Mtap (S-methyl-5'-thioadenosine phosphorylase), Rattus norvegicus [A0A0G2K583]

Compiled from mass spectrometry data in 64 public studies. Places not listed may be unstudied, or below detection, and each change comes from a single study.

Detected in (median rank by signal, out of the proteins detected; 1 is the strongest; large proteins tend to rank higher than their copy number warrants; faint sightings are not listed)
  astrocytes  rank 370 of 2200 (2 studies, 320 to 420)
  lung  rank 980 of 7600 (2 studies)
  C6 cells  rank 360 of 770 (1 study)
  cardiac fibroblasts  rank 760 of 2800 (1 study)
  submandibular gland  rank 1000 of 4700 (1 study)
  heart primordium  rank 1500 of 7200 (1 study)
  prostate  rank 1100 of 3900 (1 study)
  PC12 cells  rank 1100 of 3900 (1 study)
  skin  rank 540 of 780 (1 study)
  oligodendrocyte precursor cells  rank 1100 of 3400 (1 study)
  cerebrospinal fluid  rank 620 of 990 (1 study)
  trigeminal ganglion  rank 1400 of 4800 (1 study)
  primitive heart tube  rank 1700 of 7100 (1 study)
  liver  rank 1300 of 3700 (7 studies, 630 to 2100)
  colon  rank 900 of 1800 (1 study)
  bone marrow mesenchymal stromal cells  rank 1800 of 7300 (1 study)
  testis  rank 1600 of 5600 (1 study)
  thymus  rank 1400 of 3800 (1 study)
  spinal dorsal horn  rank 970 of 1700 (1 study)
  RCS cells  rank 1400 of 3400 (1 study)
  kidney  rank 2100 of 7300 (3 studies, 1700 to 2800)
  INS-1E cells  rank 2000 of 6300 (2 studies, 1500 to 2400)
  R28 cells  rank 1600 of 4200 (1 study)
  right atrium  rank 2000 of 5700 (1 study)
  ovary  rank 1300 of 2400 (1 study)
  left atrium  rank 2100 of 5600 (1 study)
  NR8383 cells  rank 2200 of 6000 (1 study)
  cardiomyocytes  rank 1800 of 4000 (3 studies, 850 to 2000)
  cultured neuronal cells  rank 2400 of 6300 (1 study)
  skeletal muscle  rank 1800 of 3400 (1 study)
  primary hepatocytes  rank 1400 of 2200 (1 study)
  Sertoli cells  rank 2100 of 4400 (1 study)
  spinal cord  rank 2600 of 6700 (2 studies, 1600 to 3600)
  right ventricle  rank 2400 of 5300 (1 study)
  cardiomyocyte-neuron co-culture  rank 1600 of 2500 (1 study)
  brain  rank 2600 of 6100 (2 studies, 2200 to 3000)
  atrial cardiomyocytes  rank 2400 of 4400 (1 study)
  heart  rank 2600 of 5400 (4 studies, 2500 to 3400)
  left ventricle  rank 2700 of 5400 (1 study)
  hippocampus  rank 3100 of 6800 (4 studies, 3000 to 3900)
  kidney tubules  rank 2900 of 5900 (1 study)
  nucleus accumbens  rank 2900 of 5900 (2 studies, 2900 to 3000)
  medial prefrontal cortex  rank 2600 of 4500 (1 study)
  neurointermediate lobe of pituitary  rank 3300 of 7400 (2 studies, 3200 to 3400)
  cerebral cortex  rank 2500 of 3900 (1 study)
  glomerulus  rank 3100 of 6200 (1 study)
  heart left ventricle  rank 2500 of 3900 (1 study)
  INS-1 cells  rank 3000 of 5000 (1 study)
  frontal cortex  rank 3200 of 5800 (2 studies, 2700 to 3700)
  medial amygdala  rank 3000 of 4500 (1 study)

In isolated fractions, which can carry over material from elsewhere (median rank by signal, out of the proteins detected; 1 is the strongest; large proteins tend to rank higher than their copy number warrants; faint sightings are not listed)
  INS-1E cells, cytoplasm  rank 1200 of 6800 (1 study)

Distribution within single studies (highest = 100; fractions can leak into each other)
  lung 100, testis 55, skeletal muscle 41, kidney 40
  tumor cell spheroids 100, angiotumoroids 56, microvascular fragment spheroids 45
  fractions of INS-1E cells: cytoplasm 100, whole 31, nucleus 5, membranes 2

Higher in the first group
  Tbx18 transduction vs GFP transduction — neonatal rat ventricular myocytes in culture — 1.4x (n=5)

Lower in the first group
  angiotumoroid (tumor cells plus microvascular fragments) vs tumor cell spheroid — angiotumoroids of primary rat breast tumor cells co-cultured with adipose-derived microvascular fragments in low-attachment culture vs spheroids of primary rat breast tumor cells grown in low-attachment culture — 1.7x (n=4)
  bile acid diet (1% w/w, 10 days) vs control diet — colonic epithelial cells isolated from male Wistar Munich rats — 1.5x (n=5)

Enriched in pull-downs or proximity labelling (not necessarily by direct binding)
  AKAP2 immunoprecipitation vs control IgG — anti-AKAP2 immunoprecipitations from primary rat cardiac fibroblasts — 12x (n=3)

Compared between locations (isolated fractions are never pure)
  cytoplasm vs total lysate — Rattus norvegicus INS-1E cells — 2.3x higher (n=3)
  membrane fraction vs total lysate — Rattus norvegicus INS-1E cells — 19x lower (n=3)
  nucleus vs total lysate — Rattus norvegicus INS-1E cells — 5.9x lower (n=3)
  left atrium vs left ventricle — heart tissue of rats — 1.9x higher (n=3)
  lung vs kidney — Rattus norvegicus — 2.4x higher (n=4)